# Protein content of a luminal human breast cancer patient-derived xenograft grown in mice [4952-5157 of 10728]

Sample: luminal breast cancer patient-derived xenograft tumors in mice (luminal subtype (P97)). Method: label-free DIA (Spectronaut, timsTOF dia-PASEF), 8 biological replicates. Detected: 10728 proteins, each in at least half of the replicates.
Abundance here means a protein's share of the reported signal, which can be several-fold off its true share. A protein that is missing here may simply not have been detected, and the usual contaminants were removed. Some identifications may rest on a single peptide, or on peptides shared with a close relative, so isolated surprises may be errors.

* Spon1 – Spondin-1 [Q8VCC9] from Mus musculus | 15 ppm
* Add1 – Alpha-adducin [Q9QYC0] from Mus musculus | 15 ppm
* RBCK1 – RanBP-type and C3HC4-type zinc finger-containing protein 1 [Q9BYM8] from Homo sapiens | 15 ppm
* ERCC2 – General transcription and DNA repair factor IIH helicase subunit XPD [P18074] from Homo sapiens | 15 ppm
* RWDD4 – RWD domain-containing protein 4 [Q6NW29] from Homo sapiens | 15 ppm
* GHDC – GH3 domain-containing protein [Q8N2G8] from Homo sapiens | 15 ppm
* APLP2 – Amyloid beta precursor like protein 2 [Q06481] from Homo sapiens | 15 ppm
* SMG1 – Serine/threonine-protein kinase SMG1 [Q96Q15] from Homo sapiens | 15 ppm
* Cc2d1a – Coiled-coil and C2 domain-containing protein 1A [Q8K1A6] from Mus musculus | 15 ppm
* UBXN6 – UBX domain-containing protein 6 [Q9BZV1] from Homo sapiens | 15 ppm
* Ppid – Peptidyl-prolyl cis-trans isomerase D [Q9CR16] from Mus musculus | 15 ppm
* DNAJC19 – Mitochondrial import inner membrane translocase subunit TIM14 [Q96DA6] from Homo sapiens | 15 ppm
* GTF2H4 – General transcription factor IIH subunit 4 [Q92759] from Homo sapiens | 15 ppm
* Lipa – Lysosomal acid lipase/cholesteryl ester hydrolase [Q9Z0M5] from Mus musculus | 15 ppm
* PUM2 – Pumilio homolog 2 [Q8TB72] from Homo sapiens | 15 ppm
* ODF2 – Outer dense fiber protein 2 [Q5BJF6] from Homo sapiens | 15 ppm
* Dnm1l – Dynamin-1-like protein [Q8K1M6] from Mus musculus | 15 ppm
* BICD2 – Protein bicaudal D homolog 2 [Q8TD16] from Homo sapiens | 15 ppm
* ITFG1 – T-cell immunomodulatory protein [Q8TB96] from Homo sapiens | 15 ppm
* Nop56 – Nucleolar protein 56 [Q9D6Z1] from Mus musculus | 15 ppm
* PXK – PX domain-containing protein kinase-like protein [Q7Z7A4] from Homo sapiens | 15 ppm
* TGS1 – Trimethylguanosine synthase [Q96RS0] from Homo sapiens | 15 ppm
* CCNT2 – Cyclin-T2 [O60583] from Homo sapiens | 15 ppm
* CSNK1G1 – Casein kinase I isoform gamma-1 [Q9HCP0] from Homo sapiens | 15 ppm
* Arhgef7 – Rho guanine nucleotide exchange factor 7 [Q9ES28] from Mus musculus | 15 ppm
* NCEH1 – Neutral cholesterol ester hydrolase 1 [Q6PIU2] from Homo sapiens | 15 ppm
* FASTKD2 – FAST kinase domain-containing protein 2, mitochondrial [Q9NYY8] from Homo sapiens | 15 ppm
* DGKH – Diacylglycerol kinase eta [Q86XP1] from Homo sapiens | 15 ppm
* RPTOR – Regulatory-associated protein of mTOR [Q8N122] from Homo sapiens | 15 ppm
* UPF3B – Regulator of nonsense transcripts 3B [Q9BZI7] from Homo sapiens | 15 ppm
* GAMT – Guanidinoacetate N-methyltransferase [Q14353] from Homo sapiens | 15 ppm
* RAB33B – Ras-related protein Rab-33B [Q9H082] from Homo sapiens | 15 ppm
* LPGAT1 – Acyl-CoA:lysophosphatidylglycerol acyltransferase 1 [Q92604] from Homo sapiens | 15 ppm
* Panx1 – Pannexin-1 [Q9JIP4] from Mus musculus | 15 ppm
* Q6ZSR9 – Uncharacterized protein FLJ45252 from Homo sapiens | 15 ppm
* KDSR – 3-ketodihydrosphingosine reductase [Q06136] from Homo sapiens | 15 ppm
* ITCH – E3 ubiquitin-protein ligase Itchy homolog [Q96J02] from Homo sapiens | 15 ppm
* Plxnb2 – Plexin-B2 [B2RXS4] from Mus musculus | 15 ppm
* CD276 – CD276 antigen [Q5ZPR3] from Homo sapiens | 15 ppm
* Dcps – m7GpppX diphosphatase [Q9DAR7] from Mus musculus | 15 ppm
* PTPRA – Receptor-type tyrosine-protein phosphatase alpha [P18433] from Homo sapiens | 15 ppm
* CDCA8 – Borealin [Q53HL2] from Homo sapiens | 15 ppm
* PCCB – Propionyl-CoA carboxylase beta chain, mitochondrial [P05166] from Homo sapiens | 15 ppm
* TTC13 – Tetratricopeptide repeat protein 13 [Q8NBP0] from Homo sapiens | 15 ppm
* Mcm7 – DNA replication licensing factor MCM7 [Q61881] from Mus musculus | 15 ppm
* Ythdf1 – YTH domain-containing family protein 1 [P59326] from Mus musculus | 15 ppm
* NEMF – Ribosome quality control complex subunit NEMF [O60524] from Homo sapiens | 15 ppm
* P3H1 – Prolyl 3-hydroxylase 1 [Q32P28] from Homo sapiens | 15 ppm
* VARS2 – Valine--tRNA ligase, mitochondrial [Q5ST30] from Homo sapiens | 15 ppm
* REXO4 – RNA exonuclease 4 [Q9GZR2] from Homo sapiens | 15 ppm
* CSTF2T – Cleavage stimulation factor subunit 2 tau variant [Q9H0L4] from Homo sapiens | 15 ppm
* VPS13B – Intermembrane lipid transfer protein VPS13B [Q7Z7G8] from Homo sapiens | 15 ppm
* Pcnp – PEST proteolytic signal-containing nuclear protein [Q6P8I4] from Mus musculus | 15 ppm
* MYD88 – Myeloid differentiation primary response protein MyD88 [Q99836] from Homo sapiens | 15 ppm
* MIEN1 – Migration and invasion enhancer 1 [Q9BRT3] from Homo sapiens | 15 ppm
* Commd1 – COMM domain-containing protein 1 [Q8K4M5] from Mus musculus | 15 ppm
* Nmt2 – Glycylpeptide N-tetradecanoyltransferase 2 [O70311] from Mus musculus | 15 ppm
* EDEM3 – ER degradation-enhancing alpha-mannosidase-like protein 3 [Q9BZQ6] from Homo sapiens | 15 ppm
* RPS6KB2 – Ribosomal protein S6 kinase beta-2 [Q9UBS0] from Homo sapiens | 15 ppm
* Lbp – Lipopolysaccharide-binding protein [Q61805] from Mus musculus | 15 ppm
* PNPLA4 – Patatin-like phospholipase domain-containing protein 4 [P41247] from Homo sapiens | 15 ppm
* Gmppb – Mannose-1-phosphate guanylyltransferase catalytic subunit beta [Q8BTZ7] from Mus musculus | 15 ppm
* SLC5A6 – Sodium-dependent multivitamin transporter [Q9Y289] from Homo sapiens | 15 ppm
* Cct7 – T-complex protein 1 subunit eta [P80313] from Mus musculus | 15 ppm
* LIN9 – Protein lin-9 homolog [Q5TKA1] from Homo sapiens | 15 ppm
* Mical1 – [F-actin]-monooxygenase MICAL1 [Q8VDP3] from Mus musculus | 15 ppm
* GINS3 – DNA replication complex GINS protein PSF3 [Q9BRX5] from Homo sapiens | 15 ppm
* RPP25L – Ribonuclease P protein subunit p25-like protein [Q8N5L8] from Homo sapiens | 15 ppm
* NAB2 – NGFI-A-binding protein 2 [Q15742] from Homo sapiens | 15 ppm
* PCYOX1L – Prenylcysteine oxidase 1-like [Q8NBM8] from Homo sapiens | 15 ppm
* ARL6IP4 – ADP-ribosylation factor-like protein 6-interacting protein 4 [Q66PJ3] from Homo sapiens | 15 ppm
* WDR91 – WD repeat-containing protein 91 [A4D1P6] from Homo sapiens | 15 ppm
* MTCL2 – Microtubule cross-linking factor 2 [O94964] from Homo sapiens | 15 ppm
* Ank1 – Ankyrin-1 [Q02357] from Mus musculus | 15 ppm
* PALS2 – Protein PALS2 [Q9NZW5] from Homo sapiens | 15 ppm
* BOD1 – Biorientation of chromosomes in cell division protein 1 [Q96IK1] from Homo sapiens | 15 ppm
* NSL1 – Kinetochore-associated protein NSL1 homolog [Q96IY1] from Homo sapiens | 15 ppm
* Ndufa10 – NADH dehydrogenase [ubiquinone] 1 alpha subcomplex subunit 10, mitochondrial [Q99LC3] from Mus musculus | 15 ppm
* ANKRD22 – Ankyrin repeat domain-containing protein 22 [Q5VYY1] from Homo sapiens | 15 ppm
* TIMM29 – Mitochondrial import inner membrane translocase subunit Tim29 [Q9BSF4] from Homo sapiens | 15 ppm
* HCFC2 – Host cell factor 2 [Q9Y5Z7] from Homo sapiens | 15 ppm
* Myh11 – Myosin-11 [O08638] from Mus musculus | 15 ppm
* LCLAT1 – Lysocardiolipin acyltransferase 1 [Q6UWP7] from Homo sapiens | 15 ppm
* EGFR – Epidermal growth factor receptor [P00533] from Homo sapiens | 15 ppm
* SIGMAR1 – Sigma non-opioid intracellular receptor 1 [Q99720] from Homo sapiens | 15 ppm
* DIMT1 – Dimethyladenosine transferase [Q9UNQ2] from Homo sapiens | 15 ppm
* MMP2 – 72 kDa type IV collagenase [P08253] from Homo sapiens | 15 ppm
* Acsl1 – Long-chain-fatty-acid--CoA ligase 1 [P41216] from Mus musculus | 15 ppm
* MT-ATP8 – ATP synthase F(0) complex subunit 8 [P03928] from Homo sapiens | 15 ppm
* SLC33A1 – Acetyl-coenzyme A transporter 1 [O00400] from Homo sapiens | 15 ppm
* NGRN – Neugrin [Q9NPE2] from Homo sapiens | 15 ppm
* RELCH – RAB11-binding protein RELCH [Q9P260] from Homo sapiens | 15 ppm
* Igbp1 – Immunoglobulin-binding protein 1 [Q61249] from Mus musculus | 15 ppm
* Igfbp7 – Insulin-like growth factor-binding protein 7 [Q61581] from Mus musculus | 15 ppm
* ZBTB10 – Zinc finger and BTB domain-containing protein 10 [Q96DT7] from Homo sapiens | 15 ppm
* LDAH – Lipid droplet-associated hydrolase [Q9H6V9] from Homo sapiens | 15 ppm
* IQGAP2 – Ras GTPase-activating-like protein IQGAP2 [Q13576] from Homo sapiens | 15 ppm
* Dpt – Dermatopontin [Q9QZZ6] from Mus musculus | 15 ppm
* USP18 – Ubl carboxyl-terminal hydrolase 18 [Q9UMW8] from Homo sapiens | 15 ppm
* Rdh11 – Retinol dehydrogenase 11 [Q9QYF1] from Mus musculus | 15 ppm
* PI4K2B – Phosphatidylinositol 4-kinase type 2-beta [Q8TCG2] from Homo sapiens | 15 ppm
* SLC20A2 – Sodium-dependent phosphate transporter 2 [Q08357] from Homo sapiens | 15 ppm
* NKIRAS2 – NF-kappa-B inhibitor-interacting Ras-like protein 2 [Q9NYR9] from Homo sapiens | 15 ppm
* TPPP3 – Tubulin polymerization-promoting protein family member 3 [Q9BW30] from Homo sapiens | 15 ppm
* MTO1 – 5-taurinomethyluridine-[tRNA] synthase subunit MTO1, mitochondrial [Q9Y2Z2] from Homo sapiens | 15 ppm
* Actl6a – Actin-like protein 6A [Q9Z2N8] from Mus musculus | 15 ppm
* PHC3 – Polyhomeotic-like protein 3 [Q8NDX5] from Homo sapiens | 15 ppm
* LLGL1 – Lethal(2) giant larvae protein homolog 1 [Q15334] from Homo sapiens | 15 ppm
* PPIE – Peptidyl-prolyl cis-trans isomerase E [Q9UNP9] from Homo sapiens | 15 ppm
* ZHX1 – Zinc fingers and homeoboxes protein 1 [Q9UKY1] from Homo sapiens | 15 ppm
* SDE2 – Splicing regulator SDE2 [Q6IQ49] from Homo sapiens | 15 ppm
* ZHX2 – Zinc fingers and homeoboxes protein 2 [Q9Y6X8] from Homo sapiens | 15 ppm
* Gns – N-acetylglucosamine-6-sulfatase [Q8BFR4] from Mus musculus | 15 ppm
* Psmd1 – 26S proteasome non-ATPase regulatory subunit 1 [Q3TXS7] from Mus musculus | 15 ppm
* Hspa9 – Stress-70 protein, mitochondrial [P38647] from Mus musculus | 15 ppm
* EPS8 – Epidermal growth factor receptor kinase substrate 8 [Q12929] from Homo sapiens | 15 ppm
* PPP2R1B – Serine/threonine-protein phosphatase 2A 65 kDa regulatory subunit A beta isoform [P30154] from Homo sapiens | 14 ppm
* Nagk – N-acetyl-D-glucosamine kinase [Q9QZ08] from Mus musculus | 14 ppm
* Ubap2l – Ubiquitin-associated protein 2-like [Q80X50] from Mus musculus | 14 ppm
* R3HDM1 – R3H domain-containing protein 1 [Q15032] from Homo sapiens | 14 ppm
* Itgb2 – Integrin beta-2 [P11835] from Mus musculus | 14 ppm
* NTAN1 – Protein N-terminal asparagine amidohydrolase [Q96AB6] from Homo sapiens | 14 ppm
* OTUD4 – OTU domain-containing protein 4 [Q01804] from Homo sapiens | 14 ppm
* RBMX2 – RNA-binding motif protein, X-linked 2 [Q9Y388] from Homo sapiens | 14 ppm
* CIT – Citron Rho-interacting kinase [O14578] from Homo sapiens | 14 ppm
* Pdhx – Pyruvate dehydrogenase protein X component, mitochondrial [Q8BKZ9] from Mus musculus | 14 ppm
* Bclaf1 – Bcl-2-associated transcription factor 1 [Q8K019] from Mus musculus | 14 ppm
* CHMP1B – Charged multivesicular body protein 1b [Q7LBR1] from Homo sapiens | 14 ppm
* Fhl3 – Four and a half LIM domains protein 3 [Q9R059] from Mus musculus | 14 ppm
* EBAG9 – Receptor-binding cancer antigen expressed on SiSo cells [O00559] from Homo sapiens | 14 ppm
* UTP3 – Something about silencing protein 10 [Q9NQZ2] from Homo sapiens | 14 ppm
* Dock2 – Dedicator of cytokinesis protein 2 [Q8C3J5] from Mus musculus | 14 ppm
* SYNRG – Synergin gamma [Q9UMZ2] from Homo sapiens | 14 ppm
* Eci1 – Enoyl-CoA delta isomerase 1, mitochondrial [P42125] from Mus musculus | 14 ppm
* Eif2s1 – Eukaryotic translation initiation factor 2 subunit 1 [Q6ZWX6] from Mus musculus | 14 ppm
* OXA1L – Mitochondrial inner membrane protein OXA1L [Q15070] from Homo sapiens | 14 ppm
* HAUS5 – HAUS augmin-like complex subunit 5 [O94927] from Homo sapiens | 14 ppm
* GINS1 – DNA replication complex GINS protein PSF1 [Q14691] from Homo sapiens | 14 ppm
* BLOC1S2 – Biogenesis of lysosome-related organelles complex 1 subunit 2 [Q6QNY1] from Homo sapiens | 14 ppm
* COA7 – Cytochrome c oxidase assembly factor 7 [Q96BR5] from Homo sapiens | 14 ppm
* Syk – Tyrosine-protein kinase SYK [P48025] from Mus musculus | 14 ppm
* CARD9 – Caspase recruitment domain-containing protein 9 [Q9H257] from Homo sapiens | 14 ppm
* Aars1 – Alanine--tRNA ligase, cytoplasmic [Q8BGQ7] from Mus musculus | 14 ppm
* HDAC6 – Protein deacetylase HDAC6 [Q9UBN7] from Homo sapiens | 14 ppm
* FCHSD2 – F-BAR and double SH3 domains protein 2 [O94868] from Homo sapiens | 14 ppm
* Cmpk1 – UMP-CMP kinase [Q9DBP5] from Mus musculus | 14 ppm
* ANXA9 – Annexin A9 [O76027] from Homo sapiens | 14 ppm
* MAN1B1 – Endoplasmic reticulum mannosyl-oligosaccharide 1,2-alpha-mannosidase [Q9UKM7] from Homo sapiens | 14 ppm
* Map1b – Microtubule-associated protein 1B [P14873] from Mus musculus | 14 ppm
* Tsc22d3 – TSC22 domain family protein 3 [Q9Z2S7] from Mus musculus | 14 ppm
* Elavl1 – ELAV-like protein 1 [P70372] from Mus musculus | 14 ppm
* NPNT – Nephronectin [Q6UXI9] from Homo sapiens | 14 ppm
* UBTD2 – Ubiquitin domain-containing protein 2 [Q8WUN7] from Homo sapiens | 14 ppm
* Psmc3 – 26S proteasome regulatory subunit 6A [O88685] from Mus musculus | 14 ppm
* Cst3 – Cystatin-C [P21460] from Mus musculus | 14 ppm
* MCM3AP – Germinal-center associated nuclear protein [O60318] from Homo sapiens | 14 ppm
* DCP1A – mRNA-decapping enzyme 1A [Q9NPI6] from Homo sapiens | 14 ppm
* NDUFC2 – NADH dehydrogenase [ubiquinone] 1 subunit C2 [O95298] from Homo sapiens | 14 ppm
* ADAM15 – Disintegrin and metalloproteinase domain-containing protein 15 [Q13444] from Homo sapiens | 14 ppm
* NUDT15 – Nucleotide triphosphate diphosphatase NUDT15 [Q9NV35] from Homo sapiens | 14 ppm
* EEF1AKMT2 – EEF1A lysine methyltransferase 2 [Q5JPI9] from Homo sapiens | 14 ppm
* RTKN – Rhotekin [Q9BST9] from Homo sapiens | 14 ppm
* ARMC10 – Armadillo repeat-containing protein 10 [Q8N2F6] from Homo sapiens | 14 ppm
* Resf1 – Retroelement silencing factor 1 [Q5DTW7] from Mus musculus | 14 ppm
* IFI16 – Gamma-interferon-inducible protein 16 [Q16666] from Homo sapiens | 14 ppm
* EXOSC8 – Exosome complex component RRP43 [Q96B26] from Homo sapiens | 14 ppm
* AFF4 – AF4/FMR2 family member 4 [Q9UHB7] from Homo sapiens | 14 ppm
* TDP1 – Tyrosyl-DNA phosphodiesterase 1 [Q9NUW8] from Homo sapiens | 14 ppm
* Dnajc3 – DnaJ homolog subfamily C member 3 [Q91YW3] from Mus musculus | 14 ppm
* Gna13 – Guanine nucleotide-binding protein subunit alpha-13 [P27601] from Mus musculus | 14 ppm
* SIPA1L1 – Signal-induced proliferation-associated 1-like protein 1 [O43166] from Homo sapiens | 14 ppm
* IFT25 – Intraflagellar transport protein 25 homolog [Q9Y547] from Homo sapiens | 14 ppm
* ZMIZ2 – Zinc finger MIZ domain-containing protein 2 [Q8NF64] from Homo sapiens | 14 ppm
* Tjp1 – Tight junction protein 1 [P39447] from Mus musculus | 14 ppm
* EXOC6B – Exocyst complex component 6B [Q9Y2D4] from Homo sapiens | 14 ppm
* IMPA2 – Inositol monophosphatase 2 [O14732] from Homo sapiens | 14 ppm
* Gatd1 – Glutamine amidotransferase-like class 1 domain-containing protein 1 [Q8BFQ8] from Mus musculus | 14 ppm
* NDUFB2 – NADH dehydrogenase [ubiquinone] 1 beta subcomplex subunit 2, mitochondrial [O95178] from Homo sapiens | 14 ppm
* STK38L – Serine/threonine-protein kinase 38-like [Q9Y2H1] from Homo sapiens | 14 ppm
* BAG4 – BAG family molecular chaperone regulator 4 [O95429] from Homo sapiens | 14 ppm
* Poglut3 – Protein O-glucosyltransferase 3 [G5E897] from Mus musculus | 14 ppm
* DNTTIP1 – Deoxynucleotidyltransferase terminal-interacting protein 1 [Q9H147] from Homo sapiens | 14 ppm
* SETD1A – Histone-lysine N-methyltransferase SETD1A [O15047] from Homo sapiens | 14 ppm
* RAMAC – RNA guanine-N7 methyltransferase activating subunit [Q9BTL3] from Homo sapiens | 14 ppm
* Atp5mf – ATP synthase F(0) complex subunit f, mitochondrial [P56135] from Mus musculus | 14 ppm
* PPIL2 – RING-type E3 ubiquitin-protein ligase PPIL2 [Q13356] from Homo sapiens | 14 ppm
* ARHGEF40 – Rho guanine nucleotide exchange factor 40 [Q8TER5] from Homo sapiens | 14 ppm
* Lzic – Protein LZIC [Q8K3C3] from Mus musculus | 14 ppm
* Nampt – Nicotinamide phosphoribosyltransferase [Q99KQ4] from Mus musculus | 14 ppm
* Atp5mk – ATP synthase F(0) complex subunit k, mitochondrial [Q78IK2] from Mus musculus | 14 ppm
* STX4 – Syntaxin-4 [Q12846] from Homo sapiens | 14 ppm
* RPA2 – Replication protein A 32 kDa subunit [P15927] from Homo sapiens | 14 ppm
* Cryl1 – Lambda-crystallin homolog [Q99KP3] from Mus musculus | 14 ppm
* TOM1L1 – TOM1-like protein 1 [O75674] from Homo sapiens | 14 ppm
* Gdi1 – Rab GDP dissociation inhibitor alpha [P50396] from Mus musculus | 14 ppm
* Psmb7 – Proteasome subunit beta type-7 [P70195] from Mus musculus | 14 ppm
* CLPTM1 – Putative lipid scramblase CLPTM1 [O96005] from Homo sapiens | 14 ppm
* CIAO1 – Probable cytosolic iron-sulfur protein assembly protein CIAO1 [O76071] from Homo sapiens | 14 ppm
* TMEM63B – Mechanosensitive cation channel TMEM63B [Q5T3F8] from Homo sapiens | 14 ppm
* LYRM2 – LYR motif-containing protein 2 [Q9NU23] from Homo sapiens | 14 ppm
* PLIN2 – Perilipin-2 [Q99541] from Homo sapiens | 14 ppm
* MKLN1 – Muskelin [Q9UL63] from Homo sapiens | 14 ppm
* AR – Androgen receptor [P10275] from Homo sapiens | 14 ppm
* RBBP9 – Serine hydrolase RBBP9 [O75884] from Homo sapiens | 14 ppm
* L3HYPDH – Trans-3-hydroxy-L-proline dehydratase [Q96EM0] from Homo sapiens | 14 ppm
* Brap – BRCA1-associated protein [Q99MP8] from Mus musculus | 14 ppm